## Amuc_1317, Polymer-forming cytoskeletal protein in Akkermansia muciniphila [B2URQ6]

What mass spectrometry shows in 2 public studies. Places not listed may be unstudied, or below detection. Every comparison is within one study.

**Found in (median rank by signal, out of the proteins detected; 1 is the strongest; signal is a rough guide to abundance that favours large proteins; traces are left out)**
- feces (Mus musculus with Bacteroides caecimuris with Akkermansia muciniphila) | rank 1100 of 3900 (1 study)

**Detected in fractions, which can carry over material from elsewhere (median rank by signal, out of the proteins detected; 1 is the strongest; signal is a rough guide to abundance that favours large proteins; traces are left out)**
- cultured cells, extracellular vesicles | rank 76 of 1200 (1 study)

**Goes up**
- added Akkermansia muciniphila vs Bacteroides caecimuris alone, in control mice — feces of gnotobiotic mice colonized with Bacteroides caecimuris — quantified only in wild type, +Akkermansia (n=6)
- added Akkermansia muciniphila vs Bacteroides caecimuris alone, in Hsp60-deleted mice — feces of gnotobiotic mice colonized with Bacteroides caecimuris — quantified only in Hsp60 deletion, +Akkermansia (n=6)

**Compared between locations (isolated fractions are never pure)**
- extracellular vesicles vs EV-free supernatant — secreted fractions of Akkermansia muciniphila culture medium — 3.5-fold higher (n=3)